Staphylococcus aureus Hydroxyethylthiazole kinase (thiM) [Q2FWG2]

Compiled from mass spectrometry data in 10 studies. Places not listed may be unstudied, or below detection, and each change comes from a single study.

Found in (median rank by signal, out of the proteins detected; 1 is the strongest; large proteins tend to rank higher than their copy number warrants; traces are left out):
* cultured cells	rank 740 of 1600 (6 studies, 340 to 1100)

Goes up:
* stationary phase vs exponential phase [Staphylococcus aureus NCTC8325 cultures in Mueller-Hinton broth]: 3.2-fold (n=4)
* monensin-resistant mutant 2 vs susceptible parent strain [Staphylococcus aureus USA300 JE2 strains grown in Mueller-Hinton broth]: 1.4-fold (n=2)
* 3.13 µM I16 vs DMSO, exponential phase [Staphylococcus aureus NCTC 8325 cultures in exponential growth phase]: quantified only in 3.13 µM I16 exponential (n=3)
* 6 h vs 3 h of growth [cells of Staphylococcus aureus USA300 LAC grown in TSB]: 6.5-fold (n=4)
* 16 h vs 3 h of growth [cells of Staphylococcus aureus USA300 LAC grown in TSB]: 8.4-fold (n=4)
* 6 h vs 3 h of growth [secreted proteins from Staphylococcus aureus USA300 LAC cultures grown in TSB]: 3-fold (n=4)
* 16 h vs 3 h of growth [secreted proteins from Staphylococcus aureus USA300 LAC cultures grown in TSB]: 10-fold (n=4)
* growth on bovine serum vs growth on BHI [Staphylococcus aureus JE2 (MRSA) cultures grown on agar]: 130-fold (n=5)

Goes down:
* monensin-resistant mutant 3 vs susceptible parent strain [Staphylococcus aureus USA300 JE2 strains grown in Mueller-Hinton broth]: 2.7-fold (n=2)
* monensin-resistant mutant 4 vs susceptible parent strain [Staphylococcus aureus USA300 JE2 strains grown in Mueller-Hinton broth]: 2.6-fold (n=2)
* 6 µM L15 (5 h) vs DMSO [Staphylococcus aureus USA300 Lac (JE2) cells]: 1.7-fold (n=4)
* growth in milk vs growth on bovine serum [Staphylococcus aureus JE2 (MRSA) cultures grown on agar]: 130-fold (n=5)